## RXRA – Uncharacterized protein in Gallus gallus

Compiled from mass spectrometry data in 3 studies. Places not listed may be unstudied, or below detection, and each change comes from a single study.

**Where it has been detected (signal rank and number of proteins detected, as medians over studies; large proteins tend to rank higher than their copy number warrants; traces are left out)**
liver  #1400 of 5300 (1 study)
chondrogenic micromass culture  #2500 of 5900 (1 study)

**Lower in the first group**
chondrogenic micromass cultures from chicken embryonic limb bud chondroprogenitor cells; day 15 vs day 1 of chondrogenic culture: 2.5-fold (n=3)

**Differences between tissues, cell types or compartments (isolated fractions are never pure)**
Gallus gallus embryo cells; migrasomes (collagen) vs cell body: 1.6-fold lower (n=3)